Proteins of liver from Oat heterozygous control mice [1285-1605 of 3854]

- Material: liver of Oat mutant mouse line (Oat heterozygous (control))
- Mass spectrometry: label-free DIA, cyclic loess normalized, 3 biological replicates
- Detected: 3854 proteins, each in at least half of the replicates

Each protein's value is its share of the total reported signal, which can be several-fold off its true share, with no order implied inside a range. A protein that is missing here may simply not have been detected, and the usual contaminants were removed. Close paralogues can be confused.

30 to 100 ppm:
A2m; Aarsd1; Abcf1; Abracl; Acat2; Acat3; Acot3; Acot7; Acsl6; Ada; Adh4; Adss2; Agmo; Ahnak2; Aimp1; Ak4; Akr1c13; Akr1e2; Aldoc; Alyref; Amt.
Anp32b; Anxa1; Aox2; Ap1g1; Ap1m1; Api5; Arl6ip5; Arpc5l; Asah1; Asah2; Asph; Atox1; Atp13a1; Atp1a3; Atp1b2; Atp2a1; Atp2b1; Atp6ap2; Atp6v0d1; Atp6v1g1; Bcap31.
Bche; Bcl2l13; Bzw1; Ca1; Ca8; Calb2; Capn1; Capn2; Capns1; Capza1; Cars1; Ccdc47; Cd1d1; Cdh2; Cdipt; Cdk5rap3; Cdo1; Ceacam1; Cers2; Clec4f; Clic1.
Clint1; Clpp; Clpx; Cmas; Cnn3; Col14a1; Col6a3; Cops4; Coro1c; Coro7; Cotl1; Cox7a2l; Creg1; Cryzl2; Csde1; Ctsh; Ctsz; Cyp2c39; Cyp2c55; Cyp3a25; Dcaf11.
Dctn1; Dek; Dgat1; Dhtkd1; Dnm3; Dpysl3; Dsg2; Dynll2; Ebp; Edf1; Eea1; Eefsec; Eftud2; Ehd1; Ehd4; Eif3h; Eif3i; Eif3j1; Eif4a2; Eif4e; Eif5b.
Elovl2; Emc2; Eml2; Epb41; Epb41l2; Eps15l1; Erp29; F2; Fabp4; Fam98b; Fbll1; Fdx1; Fdxr; Fermt2; Flad1; Flnc; Fubp1; G3bp1; G6pdx; Gale; Ggct.
Glrx3; Gna11; Gnat1; Gnpda1; Gnpnat1; Gykl1; H1-1; H1-5; H2-L; H2-Q10; H2az1; Hbb-y; Hdhd2; Hk1; Hnrnpa0; Hnrnpr; Hrg; Hsd3b7; Hspa1b; Hsph1; Htra2.
Iah1; Ifi47; Ighv1-18; Ighv1-82; Igtp; Ilf3; Ipo5; Ipo7; Itih2; Jup; Kctd12; Kif5b; Lactb; Larp1; Lpgat1; Lrpap1; Lss; Lum; Macrod1; Man1a1; Manf.
Me2; Memo1; Mgam; Mia2; Mrc1; Mrpl37; Mt-Cyb; Mtnd1; Mug2; Mybbp1a; Myg1; Myh10; Myh4; Myo1a; Myo1b; Myo1c; Myo6; Naga; Nags; Ncam1; Ncln.
Ndrg3; Ndufa3; Ndufab1; Ndufc2; Nedd4; Nmi; Nnmt; Npm1; Nudt19; Numa1; Nup93; Ociad1; Ola1; Ig gamma-3 chain C region (P03987); Pabpc4; Pals2; Pcbp2; Pcyt1a; Pdap1; Pfkfb1; Pgm2.
Pgm3; Pgrmc2; Pitrm1; Plcb3; Plin3; Pls1; Plxnb2; Pmvk; Pnpo; Poldip2; Ppid; Ppm1a; Ppp1ca; Prkar1a; Prkar2a; Prpf19; Prpsap1; Psmb6; Psmd7; Ptges2; Pygm.
Rab1b; Rab21; Rab32; Rab9a; Rad23b; Rbm8a; Rnps1; Rps17; Rps26; Ruvbl1; Sag; Samhd1; Sarnp; Scarb1; Scd4; Scrn3; Sec24d; Serpinb6; Serpinh1; Sf3b1; Sf3b2.
Sgpl1; Slc29a1; Slc32a1; Slc3a2; Slc67a1; Snrpd1; Snrpf; Snx1; Sptb; Srsf7; Ssb; Ssr3; Stat1; Stbd1; Stxbp3; Sugp2; Synj1; Synm; Syt1; Tagln2; Tbcel.
Tbl2; Tcea1; Tfam; Thrsp; Timm44; Timm50; Tln2; Tm9sf4; Tmbim6; Tmed4; Tmed9; Tmem214; Tnks1bp1; Tns1; Tor1aip2; Tpr; Tra2b; Trappc3; Tsn; Tubb4a; U2af2.
Ubr4; Uchl5; Ufd1; Ugt1a6; Ugt2a2; Usp9x; Vps26b; Vps29; Wars1; Xpo1.

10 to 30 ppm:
Aimp2; Atp6v1h; Camk2d; Ddx18; Dpm1; Dpp7; Hmgb2; M6pr; Ppp2r2a; Ptrh2; Scamp3; Sfn; Spcs3; Stau1; Sult2a1; Tmem135; Xpnpep1.